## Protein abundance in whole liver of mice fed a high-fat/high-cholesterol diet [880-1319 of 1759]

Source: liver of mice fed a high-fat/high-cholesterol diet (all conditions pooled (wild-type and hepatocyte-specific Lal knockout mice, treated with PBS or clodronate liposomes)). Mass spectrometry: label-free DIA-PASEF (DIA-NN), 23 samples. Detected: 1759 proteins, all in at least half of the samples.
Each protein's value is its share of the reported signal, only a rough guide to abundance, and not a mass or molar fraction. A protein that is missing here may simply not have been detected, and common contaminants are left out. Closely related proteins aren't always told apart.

rank,gene_name,abundance (ppm),seen_in
880,Nampt,190,23/23
881,Lman2,190,23/23
882,Eif4h,190,23/23
883,Abcb11,190,23/23
884,Lmnb2,190,20/23
885,Eif3d,190,23/23
886,Gchfr,190,23/23
887,Hspa4,190,23/23
888,Plpbp,190,23/23
889,Ndufb10,190,23/23
890,Eif3b,190,23/23
891,Des,190,23/23
892,Pgls,190,23/23
893,Arpc2,190,23/23
894,Rtcb,190,23/23
895,Dnajb11,190,23/23
896,Flna,180,23/23
897,Hmgb2,180,23/23
898,Capg,180,15/23
899,Pls3,180,23/23
900,Impa1,180,23/23
901,Acsm5,180,23/23
902,Nrdc,180,16/23
903,Ddx1,180,23/23
904,Coro1b,180,23/23
905,Lonp1,180,23/23
906,Pdzk1,180,23/23
907,Eif1ax/Eif1a,180,23/23
908,Nedd8,180,23/23
909,Rpl29,180,23/23
910,Grpel1,180,23/23
911,Serbp1,180,23/23
912,Psma4,180,23/23
913,Dpysl2,180,23/23
914,H2-Q10,180,23/23
915,Sec31a,180,23/23
916,Ighg2b,180,22/23
917,Ndufb9,180,23/23
918,Vps35,180,23/23
919,Urod,180,23/23
920,Gamt,180,23/23
921,H2-D1,180,23/23
922,Itgb1,180,23/23
923,Sec13,180,23/23
924,Bpnt1,180,23/23
925,Kng1,180,23/23
926,Psmc4,180,23/23
927,Hacd3,180,23/23
928,Coq8a,180,23/23
929,Lrpprc,180,23/23
930,Eif1,180,23/23
931,Gjb1,180,23/23
932,Egfr,180,23/23
933,Ufm1,180,23/23
934,Pacsin2,180,23/23
935,Eif2s2,180,23/23
936,Hsd3b3,170,23/23
937,Gsn,170,23/23
938,Ethe1,170,23/23
939,Gsr,170,23/23
940,Arpc1b,170,23/23
941,Fn1,170,23/23
942,Bbox1,170,23/23
943,Psmc6,170,23/23
944,Gldc,170,23/23
945,Anxa1,170,20/23
946,Echdc2,170,23/23
947,Gpd1l,170,21/23
948,Mtch2,170,23/23
949,Ckm,170,18/23
950,Cltb,170,23/23
951,Aadat,170,23/23
952,Hsd17b6,170,23/23
953,Copb1,170,23/23
954,Bzw1,170,23/23
955,Ndufb4,170,23/23
956,Cars1,170,14/23
957,Txnl1,170,23/23
958,Fads2,170,23/23
959,Tmed4,170,23/23
960,Gnb1,170,23/23
961,Serpinb6,170,23/23
962,Eif6,170,23/23
963,Rbmxl1,170,23/23
964,Sptbn1,170,23/23
965,Ptges3,170,23/23
966,P01864,170,23/23
967,Eif3i,170,23/23
968,Ppa2,170,23/23
969,Ppp2r1a,170,23/23
970,Naga,170,23/23
971,Vwa8,170,23/23
972,Actr1a,160,19/23
973,Eif3c,160,23/23
974,Eif3k,160,23/23
975,Ptgr2,160,23/23
976,Cyp2c23,160,23/23
977,Snrpd2,160,23/23
978,Ndufs5,160,23/23
979,Rpl24,160,23/23
980,Hdhd3,160,23/23
981,Psmd1,160,23/23
982,Ndufs3,160,23/23
983,Cers2,160,23/23
984,Psmb8,160,23/23
985,Cpq,160,19/23
986,Eif3a,160,23/23
987,Snx3,160,23/23
988,Rab18,160,23/23
989,Clybl,160,23/23
990,Ndufa2,160,23/23
991,Anxa7,160,23/23
992,Plin2,160,23/23
993,Psmd6,160,23/23
994,Pmpca,160,22/23
995,Nudt7,160,23/23
996,Ppid,160,23/23
997,Banf1,160,23/23
998,Cttn,160,23/23
999,Khsrp,160,23/23
1000,Plin3,160,23/23
1001,Farsa,160,23/23
1002,Edf1,160,23/23
1003,Cyb5b,160,23/23
1004,RTRAF,160,23/23
1005,Atp6v1a,160,23/23
1006,Thnsl2,160,19/23
1007,Mpst,150,23/23
1008,Mlycd,150,23/23
1009,Psmd4,150,23/23
1010,Gck,150,23/23
1011,Ca1,150,22/23
1012,Cand1,150,23/23
1013,Atp6v1e1,150,23/23
1014,Scrn2,150,23/23
1015,Ehd3,150,23/23
1016,Eloc,150,23/23
1017,Fmo3,150,20/23
1018,Acnat2,150,23/23
1019,Slc25a11,150,23/23
1020,Snx2,150,23/23
1021,Cfl2,150,23/23
1022,Apoc3,150,23/23
1023,Fkbp3,150,23/23
1024,Mapk1,150,21/23
1025,Sri,150,23/23
1026,Gcat,150,23/23
1027,Oplah,150,23/23
1028,Slc2a2,150,23/23
1029,Paics,150,23/23
1030,Ak4,150,23/23
1031,Acot4,150,23/23
1032,Fermt2,150,20/23
1033,Sec23a,150,23/23
1034,Psmd13,150,23/23
1035,Eif2s3x,150,23/23
1036,Apob,150,23/23
1037,Psmc3,150,23/23
1038,Fech,150,23/23
1039,Amy2a5,150,21/23
1040,Tpt1,150,23/23
1041,Timm8a1,150,23/23
1042,Psmd7,150,23/23
1043,Kars1,150,23/23
1044,Uggt1,150,23/23
1045,Dnaja2,150,23/23
1046,Tpm2,150,23/23
1047,Eif4a2,150,22/23
1048,Elob,150,23/23
1049,Tpmt,150,23/23
1050,Kpnb1,150,23/23
1051,Calu,150,23/23
1052,Rsu1,150,20/23
1053,Stbd1,150,22/23
1054,Cnn3,150,23/23
1055,Amt,150,22/23
1056,Itga1,150,23/23
1057,Sarnp,150,23/23
1058,Abce1,150,23/23
1059,Coq7,150,23/23
1060,Nap1l4,150,23/23
1061,Ap2a2,150,23/23
1062,Nt5c,150,23/23
1063,Adi1,150,23/23
1064,Lgals3bp,150,18/23
1065,Txndc5,150,23/23
1066,Nars1,150,23/23
1067,Acot2,140,20/23
1068,Ighm,140,23/23
1069,Sec22b,140,23/23
1070,Rars1,140,23/23
1071,Elavl1,140,23/23
1072,Gpd2,140,23/23
1073,Sars1,140,23/23
1074,Ddi2,140,23/23
1075,Nploc4,140,22/23
1076,Ube2d3,140,23/23
1077,Dnpep,140,23/23
1078,Shpk,140,23/23
1079,Lmnb1,140,23/23
1080,Ndufs6,140,23/23
1081,Nudc,140,23/23
1082,Ctnnb1,140,23/23
1083,Sacm1l,140,23/23
1084,Psmd12,140,22/23
1085,Ddb1,140,23/23
1086,Tmpo,140,23/23
1087,Cyp4a10,140,23/23
1088,Plg,140,23/23
1089,Vwa5a,140,23/23
1090,Vdac3,140,23/23
1091,Cyp4f14,140,23/23
1092,Eif4g1,140,23/23
1093,Hnrnph1,140,23/23
1094,Cpne3,140,22/23
1095,Snu13,140,23/23
1096,Mapk9,140,18/23
1097,Psmd3,140,23/23
1098,Vapa,140,23/23
1099,Erap1,140,23/23
1100,Rmdn2,140,23/23
1101,Macrod1,140,23/23
1102,Bcl2l13,140,23/23
1103,Dglucy,140,23/23
1104,Anpep,140,23/23
1105,Cpox,140,23/23
1106,Spcs2,140,23/23
1107,Csrp1,140,20/23
1108,Usp5,140,23/23
1109,Snrpd3,140,23/23
1110,Plec,140,23/23
1111,Tpd52l2,140,23/23
1112,Atad3a,140,23/23
1113,Copg1,140,23/23
1114,Txndc17,140,23/23
1115,Cenpv,140,23/23
1116,Soat2,140,22/23
1117,Rdh11,140,23/23
1118,Col6a1,140,18/23
1119,Pycr3,130,22/23
1120,Clu,130,23/23
1121,Ctsa,130,23/23
1122,Cdc37,130,23/23
1123,Pcyt1a,130,17/23
1124,Atp11c,130,23/23
1125,Atp6v1b2,130,23/23
1126,Dhrs7,130,23/23
1127,Acad8,130,23/23
1128,Mat2b,130,23/23
1129,Rtn4,130,23/23
1130,Pura,130,23/23
1131,Crip1,130,21/23
1132,Mbl2,130,23/23
1133,Mat2a,130,23/23
1134,Mindy1,130,16/23
1135,Coasy,130,23/23
1136,Hao1,130,23/23
1137,Qars1,130,23/23
1138,Ehd1,130,23/23
1139,Myh4,130,13/23
1140,Sgpl1,130,23/23
1141,Apex1,130,23/23
1142,Pm20d1,130,23/23
1143,Uso1,130,23/23
1144,Ola1,130,23/23
1145,Tardbp,130,23/23
1146,Kyat1,130,23/23
1147,Ppp1cb,130,23/23
1148,Ube2i,130,22/23
1149,Scly,130,23/23
1150,Apeh,130,23/23
1151,Cdh2,130,23/23
1152,Anxa3,130,21/23
1153,Map2k2,130,21/23
1154,Hsph1,130,22/23
1155,Mtdh,130,23/23
1156,Parva,130,23/23
1157,Gfus,130,23/23
1158,Rpl36a,120,23/23
1159,Vamp8,120,23/23
1160,Afmid,120,20/23
1161,Cfh,120,23/23
1162,Srp54,120,22/23
1163,Clic1,120,23/23
1164,Gm2a,120,23/23
1165,Rpl38,120,22/23
1166,Mylk,120,15/23
1167,Pcmt1,120,21/23
1168,Scarb1,120,23/23
1169,Ociad1,120,22/23
1170,Psmd9,120,23/23
1171,Pdhx,120,20/23
1172,Cope,120,23/23
1173,Cbr4,120,23/23
1174,Gphn,120,23/23
1175,Psma2,120,23/23
1176,Tfam,120,23/23
1177,Irgm1,120,23/23
1178,Farsb,120,23/23
1179,P01631,120,21/23
1180,Dpp3,120,23/23
1181,Tmod3,120,23/23
1182,Matr3,120,23/23
1183,Ndufa6,120,23/23
1184,Ccs,120,23/23
1185,Erh,120,23/23
1186,Orm1,120,15/23
1187,Clpp,120,23/23
1188,Scamp3,120,23/23
1189,Gnai2,120,23/23
1190,Septin11,120,23/23
1191,Prodh2,120,23/23
1192,Hspb1,120,21/23
1193,Uap1l1,120,18/23
1194,Tor1aip2,120,22/23
1195,Pdlim5,120,23/23
1196,Psmc5,120,23/23
1197,Eif3e,120,23/23
1198,Apmap,120,23/23
1199,Gstm7,120,23/23
1200,Slirp,120,18/23
1201,Maoa,120,20/23
1202,Ssb,120,23/23
1203,Timm9,120,22/23
1204,Snx5,120,23/23
1205,Iyd,110,23/23
1206,Larp1,110,20/23
1207,Pdap1,110,23/23
1208,Ifi35,110,21/23
1209,Pdcd6ip,110,23/23
1210,Stard5,110,23/23
1211,Arpc4,110,23/23
1212,Eif3f,110,23/23
1213,Pigr,110,23/23
1214,Pitpnb,110,23/23
1215,Nsfl1c,110,23/23
1216,Aldh16a1,110,23/23
1217,Gys2,110,23/23
1218,Tagln,110,22/23
1219,Myl11,110,12/23
1220,Erp29,110,23/23
1221,Mgll,110,23/23
1222,Serpinc1,110,23/23
1223,FAM120A,110,22/23
1224,Dnajc3,110,23/23
1225,Hexb,110,19/23
1226,Sf3b2,110,23/23
1227,Mb,110,12/23
1228,Arcn1,110,23/23
1229,Rpl30,110,23/23
1230,Ighg1,110,16/23
1231,Ahcyl1,110,22/23
1232,Slc4a1,110,23/23
1233,Srpra,110,22/23
1234,Scpep1,110,21/23
1235,Adhfe1,110,23/23
1236,Ifitm3,110,22/23
1237,Vmp1,110,22/23
1238,Itih4,110,22/23
1239,Arfgap2,110,22/23
1240,Tmed2,110,22/23
1241,Ide,110,23/23
1242,Chchd2,110,21/23
1243,Abcc2,110,22/23
1244,Cdipt,110,21/23
1245,Emc2,110,23/23
1246,Cse1l,110,23/23
1247,Ptbp3,110,23/23
1248,Gpx4,110,23/23
1249,Srp68,110,23/23
1250,Rmdn1,110,23/23
1251,Uchl5,110,18/23
1252,Gorasp2,110,23/23
1253,Mri1,110,23/23
1254,Cdv3,110,23/23
1255,Mtap,110,16/23
1256,Acss3,110,20/23
1257,Itih2,110,23/23
1258,Sorbs2,110,20/23
1259,Ddx17,110,23/23
1260,Npc2,110,20/23
1261,Psmb10,110,22/23
1262,Skp1,110,23/23
1263,Lars1,110,17/23
1264,Prep,110,23/23
1265,Mesd,110,23/23
1266,Cyp2a4,100,16/23
1267,Dsp,100,21/23
1268,Preb,100,23/23
1269,Atl2,100,19/23
1270,F2,100,23/23
1271,Dpm1,100,19/23
1272,Atic,100,23/23
1273,Ppcs,100,20/23
1274,Gnpnat1,100,23/23
1275,Krt19,100,16/23
1276,Vps26a,100,23/23
1277,Clint1,100,23/23
1278,Gsdmd,100,21/23
1279,Asah1,100,18/23
1280,Acadsb,100,23/23
1281,Col18a1,100,23/23
1282,Rab1b,100,23/23
1283,Pon3,100,23/23
1284,Uchl3,100,23/23
1285,Eefsec,100,22/23
1286,Prps1,100,23/23
1287,Fhl1,100,20/23
1288,Ces1e,100,23/23
1289,Mecr,100,23/23
1290,Kif5b,100,15/23
1291,Snrpa1,100,23/23
1292,Cops2,100,23/23
1293,Napa,100,23/23
1294,Ahsa1,100,23/23
1295,Blmh,100,19/23
1296,Csde1,100,23/23
1297,Rala,100,21/23
1298,Eif5,100,18/23
1299,C4b,100,22/23
1300,Copz1,100,21/23
1301,Blvra,100,22/23
1302,Aprt,100,21/23
1303,Sts,100,19/23
1304,Coq6,100,19/23
1305,Samm50,99,23/23
1306,Pygb,99,13/23
1307,Gna11,99,22/23
1308,Nomo1,99,23/23
1309,Mtch1,99,23/23
1310,Nipsnap3b,99,21/23
1311,Nono,99,23/23
1312,Tpp2,99,22/23
1313,Naxd,99,23/23
1314,Hnrnpul2,98,23/23
1315,Tmx1,98,23/23
1316,S100a11,98,13/23
1317,Fam162a,98,20/23
1318,Ckb,98,20/23
1319,Lpp,98,22/23